4-Methylguaiacol sulfate

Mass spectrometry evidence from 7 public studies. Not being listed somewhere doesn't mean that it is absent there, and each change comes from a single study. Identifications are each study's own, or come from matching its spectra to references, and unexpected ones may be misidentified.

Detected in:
- blood plasma (Homo sapiens); 6 studies
- blood serum (Homo sapiens); 1 study
- blood serum (Homo sapiens with Plasmodium falciparum); 1 study
- urine (Homo sapiens); 1 study

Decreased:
- urine of healthy omnivorous adult women | 4-day vegetarian diet vs habitual omnivorous diet | 2-fold (n=35)